Proteins co-purifying with the FLAG-tagged nested-gene product Chr1_16981 in Synechocystis sp. PCC 6803

Chr1_16981 is a small protein encoded by a nested gene, a coding sequence lying within another gene, identified in the cyanobacterium Synechocystis sp. PCC 6803. It was expressed with a triple FLAG tag from a rhamnose-inducible plasmid in wild-type cells and captured from detergent-solubilised lysates with anti-FLAG beads. The pull-downs were compared with pull-downs of FLAG-tagged superfolder GFP, which marks nonspecific binders.

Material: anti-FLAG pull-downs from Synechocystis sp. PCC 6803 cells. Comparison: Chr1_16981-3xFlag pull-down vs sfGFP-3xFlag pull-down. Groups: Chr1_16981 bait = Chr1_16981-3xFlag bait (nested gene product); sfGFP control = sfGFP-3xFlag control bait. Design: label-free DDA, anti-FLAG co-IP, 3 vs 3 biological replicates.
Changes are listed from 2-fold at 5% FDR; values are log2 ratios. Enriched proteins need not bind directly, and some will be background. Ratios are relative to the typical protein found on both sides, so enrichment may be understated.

Of 269 proteins tested, 14 were enriched.

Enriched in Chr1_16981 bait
- chr1_16981FLAG – chr1_16981 3xFLAG fusion of nested protein associated with slr1079 [383370 - 383753]; +6.6, 3/3 agree
- lig [sll1583]; +1.9, 3/3 agree
- sll1687 – Sll1687 protein; +1.5, 2/2 agree
- ycf23 [slr2032]; +1.5, 3/3 agree
- cmpA – Bicarbonate-binding protein CmpA [Q55460]; +1.3, 3/3 agree
- slr0006 – L-threonylcarbamoyladenylate synthase; +1.2, 3/3 agree
- hup – DNA-binding protein HU [P73418]; +1.1, 3/3 agree
- slr0244 – Slr0244 protein; +1.1, 3/3 agree
- slr0193 – RNA-binding protein; +1.1, 3/3 agree

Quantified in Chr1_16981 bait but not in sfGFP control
- slr1079 – Slr1079 protein; 3/3 replicates
- ssl5113 – Uncharacterized protein; 3/3 replicates
- slr1958 – Slr1958 protein; 3/3 replicates
- sll1353 – Circadian input-output histidine kinase CikA; 3/3 replicates
- slr0731 – Slr0731 protein; 3/3 replicates

Slr1079 is detected in the Chr1_16981 pull-down but not in the control, pointing to an association between the two proteins. Several nucleic-acid-binding proteins are modestly enriched, including the DNA-binding protein HU, DNA ligase and an RNA-binding protein, and some of them may be bridged through DNA or RNA. The circadian input kinase CikA is also detected in the bait pull-down but not in the control.